Title: SPCC63.05 Uncharacterized protein C63.05, Schizosaccharomyces pombe

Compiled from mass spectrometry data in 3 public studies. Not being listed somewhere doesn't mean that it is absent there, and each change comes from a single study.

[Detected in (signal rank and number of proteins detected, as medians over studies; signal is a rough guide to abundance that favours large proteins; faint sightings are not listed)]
cultured cells | no. 2300 of 3600 (1 study)

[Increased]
fission yeast p41-nmt1:slp1 cells grown in EMM; thiamine (6 h, slp1 repression) vs 0 h: quantified only in 6 h thiamine (n=4)
Schizosaccharomyces pombe whole-cell lysates; phosphate-free medium for 8 h vs before starvation: 1.4x
Schizosaccharomyces pombe whole-cell lysates; phosphate-free medium for 12 h vs before starvation: 1.5x
Schizosaccharomyces pombe whole-cell lysates; phosphate-free medium for 24 h vs before starvation: 1.6x